# aceB Malate synthase in Yersinia pestis

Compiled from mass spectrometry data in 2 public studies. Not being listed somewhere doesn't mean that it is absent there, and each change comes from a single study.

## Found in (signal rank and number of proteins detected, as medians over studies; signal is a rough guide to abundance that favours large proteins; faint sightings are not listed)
• flea proventriculus (Yersinia pestis with Xenopsylla cheopis) | no. 150 of 1300 (1 study)
• cultured cells | no. 760 of 1600 (1 study)

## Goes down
• hdfR deletion vs wild type, grown at 21 °C [Yersinia pestis KIM10+ grown in LB broth at 21 °C to mid-exponential phase]: 2× (n=5)
• hdfR deletion vs wild type, grown at 37 °C [Yersinia pestis KIM10+ grown in LB broth at 37 °C to mid-exponential phase]: 1.9× (n=5)